Dok7 (Protein Dok-7), Mus musculus

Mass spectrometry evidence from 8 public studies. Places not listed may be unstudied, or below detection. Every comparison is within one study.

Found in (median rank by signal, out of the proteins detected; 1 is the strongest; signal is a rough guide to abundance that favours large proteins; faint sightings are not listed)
heart left ventricle	rank 2700 of 5000 (1 study)
heart	rank 3400 of 5400 (4 studies, 2300 to 4900)
brain	rank 5700 of 8400 (2 studies, 4700 to 6600)

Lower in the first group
4 weeks vs 1 week of age [brain of C57BL/6J mice]: 2.4x (n=9)
Pkp2 conditional knockout vs control [right ventricle of mice]: 1.5x (n=5)